== Saccharomyces cerevisiae HEF3 Elongation factor 3B ==

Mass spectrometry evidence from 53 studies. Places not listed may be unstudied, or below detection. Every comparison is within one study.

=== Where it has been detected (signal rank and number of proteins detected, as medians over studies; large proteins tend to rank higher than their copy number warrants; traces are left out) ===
* meiotic cells; no. 270 of 2600 (1 study)
* cultured cells; no. 670 of 3200 (48 studies, middle half 390 to 950)
* colonies; no. 1100 of 2500 (1 study)

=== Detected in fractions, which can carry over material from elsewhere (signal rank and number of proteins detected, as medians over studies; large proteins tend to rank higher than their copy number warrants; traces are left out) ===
* cultured cells, 78,000 g pellet; no. 230 of 2800 (1 study)
* cultured cells, 24,000 g pellet; no. 380 of 3400 (1 study)
* cultured cells, soluble fraction; no. 330 of 2200 (2 studies, 280 to 370)
* cultured cells, cytosol; no. 420 of 2600 (1 study)
* cultured cells, 12,000 g pellet; no. 510 of 3600 (1 study)
* cultured cells, 1,000 g pellet; no. 720 of 3900 (1 study)
* cultured cells, 6,000 g pellet; no. 750 of 4000 (1 study)
* cultured cells, 3,000 g pellet; no. 830 of 3900 (1 study)

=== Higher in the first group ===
* diploid SK1 budding yeast cells | 10 h vs 0 h in sporulation medium | 2.1× (n=3)
* Saccharomyces cerevisiae BY4741 cells | 2 h glycerol at 37°C vs glucose, wild type | 4.9× (n=4)
* Saccharomyces cerevisiae W303-derived yeast cells | atg13 deletion vs wild type, both under nitrogen starvation | 1.9× (n=3)
* Saccharomyces cerevisiae W303-derived yeast cells | atg13 pho81 double deletion vs wild type, both under nitrogen starvation | 2.1× (n=3)
* clarified lysate of Saccharomyces cerevisiae BY4742 cells from log-phase culture | desiccated and rehydrated soluble fraction vs total lysate | 1.6× (n=3)
* whole cells of Saccharomyces cerevisiae strain BY4741 | oleate vs glucose as carbon source | 2.6× (n=4)
* haploid Saccharomyces cerevisiae cells grown in SCD medium | prior heat shock vs no heat shock, 20 h glucose starvation | 2.3× (n=4)

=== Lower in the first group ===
* Saccharomyces cerevisiae chemostat cultures at dilution rate 0.2 per hour | nitrogen limitation (C/N 30) vs carbon limitation | 10× (n=2)
* Saccharomyces cerevisiae chemostat cultures at dilution rate 0.2 per hour | nitrogen limitation (C/N 50) vs carbon limitation | 9.2× (n=2)
* Saccharomyces cerevisiae chemostat cultures at dilution rate 0.2 per hour | nitrogen limitation (C/N 115) vs carbon limitation | 8.6× (n=2)
* glucose-limited chemostat cultures of Saccharomyces cerevisiae CEN.PK113-7D | two-compartment scale-down system with glucose gradients vs single well-mixed chemostat | 3.5× (n=18)
* diploid wine yeast Saccharomyces cerevisiae cultures grown in the glycerol evolution medium (glycerol, phenylalanine, threonine) | glycerol-evolved clones vs parental strain, grown in the glycerol evolution medium | 5.1× (n=3)
* Saccharomyces cerevisiae cells | ethanol vs glucose as carbon source, wild type | 2.1× (n=4)